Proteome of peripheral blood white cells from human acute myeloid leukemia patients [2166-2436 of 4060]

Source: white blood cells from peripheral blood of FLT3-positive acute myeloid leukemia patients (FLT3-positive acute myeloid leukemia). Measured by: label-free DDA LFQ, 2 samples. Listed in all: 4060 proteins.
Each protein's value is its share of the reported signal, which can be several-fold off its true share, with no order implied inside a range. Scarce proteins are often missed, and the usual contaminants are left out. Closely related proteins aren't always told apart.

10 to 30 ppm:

| gene | name |
| --- | --- |
| AASDHPPT | L-aminoadipate-semialdehyde dehydrogenase-phosphopantetheinyl transferase |
| ABHD11 | sn-1-specific diacylglycerol lipase ABHD11 |
| ABHD12 | Lysophosphatidylserine lipase ABHD12 |
| ABI1 | Abl interactor 1 |
| ACAP2 | Arf-GAP with coiled-coil, ANK repeat and PH domain-containing protein 2 |
| ADISSP | Adipose-secreted signaling protein |
| ADPRH | ADP-ribosylhydrolase ARH1 |
| AGA | N(4)-(beta-N-acetylglucosaminyl)-L-asparaginase |
| AGL | Glycogen debranching enzyme |
| ANPEP | Aminopeptidase N |
| ARFGAP2 | ADP-ribosylation factor GTPase-activating protein 2 |
| ARHGAP15 | Rho GTPase-activating protein 15 |
| ARHGAP17 | Rho GTPase-activating protein 17 |
| ARHGEF7 | Rho guanine nucleotide exchange factor 7 |
| ARIH1 | E3 ubiquitin-protein ligase ARIH1 |
| ARPP19 | cAMP-regulated phosphoprotein 19 |
| ASCC3 | Activating signal cointegrator 1 complex subunit 3 |
| ATAD1 | Outer mitochondrial transmembrane helix translocase |
| ATG3 | Ubiquitin-like-conjugating enzyme ATG3 |
| ATP5F1D | ATP synthase F(1) complex subunit delta, mitochondrial |
| ATP6V1C1 | V-type proton ATPase subunit C 1 |
| BASP1 | Brain acid soluble protein 1 |
| BMI1 | Polycomb complex protein BMI-1 |
| BMS1 | Ribosome biogenesis protein BMS1 homolog |
| BOD1L1 | Biorientation of chromosomes in cell division protein 1-like 1 |
| BORCS6 | BLOC-1-related complex subunit 6 |
| CBL | E3 ubiquitin-protein ligase CBL |
| CD2AP | CD2-associated protein |
| CD33 | Myeloid cell surface antigen CD33 |
| CD36 | Platelet glycoprotein 4 |
| CHMP4A/TM9SF1 | Charged multivesicular body protein 4a |
| CIAO1 | Probable cytosolic iron-sulfur protein assembly protein CIAO1 |
| CKAP4 | Cytoskeleton-associated protein 4 |
| CLN6 | Ceroid-lipofuscinosis neuronal protein 6 |
| COA4 | Cytochrome c oxidase assembly factor 4 homolog, mitochondrial |
| CPD | Carboxypeptidase D |
| CREBBP | CREB-binding protein |
| CRLF3 | Cytokine receptor-like factor 3 |
| CSNK1A1 | Casein kinase I isoform alpha |
| CUSTOS | Protein CUSTOS |
| CUTC | Copper homeostasis protein cutC homolog |
| CUX1 | Homeobox protein cut-like 1 |
| DAP3 | Small ribosomal subunit protein mS29 |
| DAXX | Death domain-associated protein 6 |
| DBT | Lipoamide acyltransferase component of branched-chain alpha-keto acid dehydrogenase complex, mitochondrial |
| DCAF1 | DDB1- and CUL4-associated factor 1 |
| DCTN4 | Dynactin subunit 4 |
| DDRGK1 | DDRGK domain-containing protein 1 |
| DDX20 | Probable ATP-dependent RNA helicase DDX20 |
| DDX47 | Probable ATP-dependent RNA helicase DDX47 |
| DDX50 | ATP-dependent RNA helicase DDX50 |
| DENND10/DENND10P1 | DENN domain-containing protein 10 |
| DERA | Deoxyribose-phosphate aldolase |
| DHX29 | ATP-dependent RNA helicase DHX29 |
| DNAJB1 | DnaJ homolog subfamily B member 1 |
| DNAJC11 | DnaJ homolog subfamily C member 11 |
| DPM1 | Dolichol-phosphate mannosyltransferase subunit 1 |
| EDC3 | Enhancer of mRNA-decapping protein 3 |
| EEA1 | Early endosome antigen 1 |
| EED | Polycomb protein EED |
| EFL1 | Elongation factor-like GTPase 1 |
| EML3 | Echinoderm microtubule-associated protein-like 3 |
| EPN1 | Epsin-1 |
| ERG | Transcriptional regulator ERG |
| EXOC3 | Exocyst complex component 3 |
| EXOC8 | Exocyst complex component 8 |
| EXOSC2 | Exosome complex component RRP4 |
| EXOSC5 | Exosome complex component RRP46 |
| EXOSC6 | Exosome complex component MTR3 |
| EXOSC8 | Exosome complex component RRP43 |
| FN3KRP | Ketosamine-3-kinase |
| FTH1 | Ferritin heavy chain |
| FTO | Alpha-ketoglutarate-dependent dioxygenase FTO |
| GADD45GIP1 | Large ribosomal subunit protein mL64 |
| GBP2 | Guanylate-binding protein 2 |
| GCSH | Glycine cleavage system H protein, mitochondrial |
| GEMIN4 | Gem-associated protein 4 |
| GIT1 | ARF GTPase-activating protein GIT1 |
| GLUL | Glutamine synthetase |
| GMPPB | Mannose-1-phosphate guanylyltransferase catalytic subunit beta |
| GNA13 | Guanine nucleotide-binding protein subunit alpha-13 |
| GNL1 | Guanine nucleotide-binding protein-like 1 |
| GOSR2 | Golgi SNAP receptor complex member 2 |
| GTPBP1 | GTP-binding protein 1 |
| HBD | Hemoglobin subunit delta |
| HDHD3 | Haloacid dehalogenase-like hydrolase domain-containing protein 3 |
| HEATR5B | HEAT repeat-containing protein 5B |
| HGS | Hepatocyte growth factor-regulated tyrosine kinase substrate |
| HINT3 | Adenosine 5'-monophosphoramidase HINT3 |
| HMG20A | High mobility group protein 20A |
| HNRNPLL | Heterogeneous nuclear ribonucleoprotein L-like |
| IBA57 | Iron-sulfur cluster assembly factor IBA57, mitochondrial |
| IMPDH1 | Inosine-5'-monophosphate dehydrogenase 1 |
| INF2 | Inverted formin-2 |
| INTS1 | Integrator complex subunit 1 |
| INTS14 | Integrator complex subunit 14 |
| IPO4 | Importin-4 |
| IST1 | IST1 homolog |
| JPT1 | Jupiter microtubule associated homolog 1 |
| KDSR | 3-ketodihydrosphingosine reductase |
| KHDRBS3 | KH domain-containing, RNA-binding, signal transduction-associated protein 3 |
| KRAS/NRAS/HRAS | GTPase KRas |
| LACTB | Serine beta-lactamase-like protein LACTB, mitochondrial |
| LEMD2 | LEM domain-containing protein 2 |
| LRCH3 | DISP complex protein LRCH3 |
| LRCH4 | Leucine-rich repeat and calponin homology domain-containing protein 4 |
| LRPAP1 | Alpha-2-macroglobulin receptor-associated protein |
| LRRC57 | Leucine-rich repeat-containing protein 57 |
| LSM14A | Protein LSM14 homolog A |
| MAP7D1 | MAP7 domain-containing protein 1 |
| MARCKSL1 | MARCKS-related protein |
| MAZ | Myc-associated zinc finger protein |
| MCEE | Methylmalonyl-CoA epimerase, mitochondrial |
| MDC1 | Mediator of DNA damage checkpoint protein 1 |
| MECP2 | Methyl-CpG-binding protein 2 |
| MED15 | Mediator of RNA polymerase II transcription subunit 15 |
| METTL14 | N(6)-adenosine-methyltransferase non-catalytic subunit METTL14 |
| MMS19 | MMS19 nucleotide excision repair protein homolog |
| MRPL1 | Large ribosomal subunit protein uL1m |
| MRPL48 | Large ribosomal subunit protein mL48 |
| MRPL49 | Large ribosomal subunit protein mL49 |
| MRPL50 | Large ribosomal subunit protein mL50 |
| MRPS34 | Small ribosomal subunit protein mS34 |
| MTOR | Serine/threonine-protein kinase mTOR |
| NAA10 | N-alpha-acetyltransferase 10 |
| NBAS | NBAS subunit of NRZ tethering complex |
| NCBP2 | Nuclear cap-binding protein subunit 2 |
| NDUFC2 | NADH dehydrogenase [ubiquinone] 1 subunit C2 |
| NENF | Neudesin |
| NIF3L1 | NIF3-like protein 1 |
| NMNAT1 | Nicotinamide/nicotinic acid mononucleotide adenylyltransferase 1 |
| NOC3L | Nucleolar complex protein 3 homolog |
| NOC4L | Nucleolar complex protein 4 homolog |
| NOL11 | Nucleolar protein 11 |
| NRF1 | Nuclear respiratory factor 1 |
| NUCKS1 | Nuclear ubiquitous casein and cyclin-dependent kinase substrate 1 |
| NUP188 | Nucleoporin NUP188 |
| NUP85 | Nuclear pore complex protein Nup85 |
| OCIAD2 | OCIA domain-containing protein 2 |
| OGA | Protein O-GlcNAcase |
| PAF1 | RNA polymerase II-associated factor 1 homolog |
| PARS2 | Probable proline--tRNA ligase, mitochondrial |
| PCM1 | Pericentriolar material 1 protein |
| PDK3 | [Pyruvate dehydrogenase (acetyl-transferring)] kinase isozyme 3, mitochondrial |
| PEX11B | Peroxisomal membrane protein 11B |
| PFDN1 | Prefoldin subunit 1 |
| PGRMC1 | Membrane-associated progesterone receptor component 1 |
| PIK3CB | Phosphatidylinositol 4,5-bisphosphate 3-kinase catalytic subunit beta isoform |
| PIK3CD | Phosphatidylinositol 4,5-bisphosphate 3-kinase catalytic subunit delta isoform |
| PLXNB2 | Plexin-B2 |
| PM20D2 | Xaa-Arg dipeptidase |
| PMVK | Phosphomevalonate kinase |
| PNKD | Probable thioesterase PNKD |
| PNKP | Bifunctional polynucleotide phosphatase/kinase |
| POLR1B | DNA-directed RNA polymerase I subunit RPA2 |
| POLR1E | DNA-directed RNA polymerase I subunit RPA49 |
| POLR2I | DNA-directed RNA polymerase II subunit RPB9 |
| POLR3A | DNA-directed RNA polymerase III subunit RPC1 |
| POLR3F | DNA-directed RNA polymerase III subunit RPC6 |
| POU2F1/POU2F2/POU2F3 | POU domain, class 2, transcription factor 1 |
| PPCS | Phosphopantothenate--cysteine ligase |
| PPIE | Peptidyl-prolyl cis-trans isomerase E |
| PPIG | Peptidyl-prolyl cis-trans isomerase G |
| PPP1CC | Serine/threonine-protein phosphatase PP1-gamma catalytic subunit |
| PPP1R10 | Serine/threonine-protein phosphatase 1 regulatory subunit 10 |
| PPP1R12A | Protein phosphatase 1 regulatory subunit 12A |
| PPP1R21 | Protein phosphatase 1 regulatory subunit 21 |
| PPP2R5D | Serine/threonine-protein phosphatase 2A 56 kDa regulatory subunit delta isoform |
| PRKD2 | Serine/threonine-protein kinase D2 |
| PRPF38B | Pre-mRNA-splicing factor 38B |
| PRRC1 | Protein PRRC1 |
| PSMB10 | Proteasome subunit beta type-10 |
| PTK2B | Protein-tyrosine kinase 2-beta |
| PTP4A2/PTP4A1 | Protein tyrosine phosphatase type IVA 2 |
| PTRHD1 | Putative peptidyl-tRNA hydrolase PTRHD1 |
| PUM1 | Pumilio homolog 1 |
| PWP2 | Periodic tryptophan protein 2 homolog |
| QPRT | Nicotinate-nucleotide pyrophosphorylase [carboxylating] |
| RAB3GAP2 | Rab3 GTPase-activating protein non-catalytic subunit |
| RBBP6 | E3 ubiquitin-protein ligase RBBP6 |
| RBM12B | RNA-binding protein 12B |
| RBM28 | RNA-binding protein 28 |
| RBM33 | RNA-binding protein 33 |
| RBM42 | RNA-binding protein 42 |
| RDH11 | Retinol dehydrogenase 11 |
| REPS1 | RalBP1-associated Eps domain-containing protein 1 |
| RFC3 | Replication factor C subunit 3 |
| RFX1 | MHC class II regulatory factor RFX1 |
| RHOT1 | Mitochondrial Rho GTPase 1 |
| RIN3 | Ras and Rab interactor 3 |
| RIPK1 | Receptor-interacting serine/threonine-protein kinase 1 |
| RMDN3 | Regulator of microtubule dynamics protein 3 |
| RNF40 | E3 ubiquitin-protein ligase BRE1B |
| ROCK1 | Rho-associated protein kinase 1 |
| RP2 | Protein XRP2 |
| RPAP3 | RNA polymerase II-associated protein 3 |
| RPF2 | Ribosome production factor 2 homolog |
| RPL31 | Large ribosomal subunit protein eL31 |
| RPP30 | Ribonuclease P protein subunit p30 |
| RRAGC/RRAGD | Ras-related GTP-binding protein C |
| RRP8 | Ribosomal RNA-processing protein 8 |
| RSF1 | Remodeling and spacing factor 1 |
| RSRC2 | Arginine/serine-rich coiled-coil protein 2 |
| SATB1 | DNA-binding protein SATB1 |
| SBNO1 | Protein strawberry notch homolog 1 |
| SCAMP3 | Secretory carrier-associated membrane protein 3 |
| SDSL | Serine dehydratase-like |
| SEC16A | Protein transport protein Sec16A |
| SEC61A1/SEC61A2 | Protein transport protein Sec61 subunit alpha isoform 1 |
| SEPHS2 | Selenide, water dikinase 2 |
| SERPINB9 | Serpin B9 |
| SIRT3 | NAD-dependent protein deacetylase sirtuin-3, mitochondrial |
| SIRT5 | NAD-dependent protein deacylase sirtuin-5, mitochondrial |
| SLC35A4 | SLC35A4 upstream open reading frame protein |
| SLC4A1AP | Kanadaptin |
| SMC6 | Structural maintenance of chromosomes protein 6 |
| SNCA | Alpha-synuclein |
| SNX27 | Sorting nexin-27 |
| SPCS1 | Signal peptidase complex subunit 1 |
| SPCS2 | Signal peptidase complex subunit 2 |
| SPINK2 | Serine protease inhibitor Kazal-type 2 |
| SPTLC1 | Serine palmitoyltransferase 1 |
| SRP54 | Signal recognition particle subunit SRP54 |
| SRPK1 | SRSF protein kinase 1 |
| SRSF4 | Serine/arginine-rich splicing factor 4 |
| STAM | Signal transducing adapter molecule 1 |
| STRBP | Spermatid perinuclear RNA-binding protein |
| STRIP1 | Striatin-interacting protein 1 |
| STRN4 | Striatin-4 |
| SUPV3L1 | ATP-dependent RNA helicase SUPV3L1, mitochondrial |
| TACC3 | Transforming acidic coiled-coil-containing protein 3 |
| TACO1 | Translational activator of cytochrome c oxidase 1 |
| TAPBPL | Tapasin-related protein |
| TBC1D13 | TBC1 domain family member 13 |
| TBC1D9B | TBC1 domain family member 9B |
| TCEAL4/TCEAL2 | Transcription elongation factor A protein-like 4 |
| THEM6 | Protein THEM6 |
| THUMPD1 | THUMP domain-containing protein 1 |
| TIA1 | Cytotoxic granule associated RNA binding protein TIA1 |
| TLE5 | TLE family member 5 |
| TMEM11 | Transmembrane protein 11, mitochondrial |
| TOM1 | Target of Myb1 membrane trafficking protein |
| TPPP3 | Tubulin polymerization-promoting protein family member 3 |
| TRAPPC3 | Trafficking protein particle complex subunit 3 |
| TRAPPC8 | Trafficking protein particle complex subunit 8 |
| TRIP12 | E3 ubiquitin-protein ligase TRIP12 |
| TRMT112 | Multifunctional methyltransferase subunit TRM112-like protein |
| TSNAX | Translin-associated protein X |
| TTC27 | Tetratricopeptide repeat protein 27 |
| TUBA4A | Tubulin alpha-4A chain |
| UBA5 | Ubiquitin-like modifier-activating enzyme 5 |
| UBE2O | (E3-independent) E2 ubiquitin-conjugating enzyme |
| UBXN4 | UBX domain-containing protein 4 |
| UNC45A | Protein unc-45 homolog A |
| URB2 | Unhealthy ribosome biogenesis protein 2 homolog |
| UTP14A | U3 small nucleolar RNA-associated protein 14 homolog A |
| UTRN | Utrophin |
| VAC14 | Protein VAC14 homolog |
| VPS16 | Vacuolar protein sorting-associated protein 16 homolog |
| VPS33A | Vacuolar protein sorting-associated protein 33A |
| VPS35L | VPS35 endosomal protein-sorting factor-like |
| VPS8 | Vacuolar protein sorting-associated protein 8 homolog |
| VWA8 | von Willebrand factor A domain-containing protein 8 |
| VWF | von Willebrand factor |
| WDR43 | WD repeat-containing protein 43 |
| WDR91 | WD repeat-containing protein 91 |
| WIZ | Protein Wiz |
| ZC3H15 | Zinc finger CCCH domain-containing protein 15 |
| ZC3HAV1L | Zinc finger CCCH-type antiviral protein 1-like |
| ZC3HC1 | Zinc finger C3HC-type protein 1 |
| ZW10 | Centromere/kinetochore protein zw10 homolog |